AA_permease_C domain-containing protein (SLC7A3) in Gallus gallus [A0A1D5PH00]

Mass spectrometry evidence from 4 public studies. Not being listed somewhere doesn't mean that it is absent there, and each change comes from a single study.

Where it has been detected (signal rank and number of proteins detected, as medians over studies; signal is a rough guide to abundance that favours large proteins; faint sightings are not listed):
* DT40 cells — #1700 of 5100 (2 studies, 920 to 2500)
* brain — #3800 of 6300 (1 study)
* chondrogenic micromass culture — #3700 of 5900 (1 study)

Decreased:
* chondrogenic micromass cultures from chicken embryonic limb bud chondroprogenitor cells; day 6 vs day 1 of chondrogenic culture: 1.8x (n=3)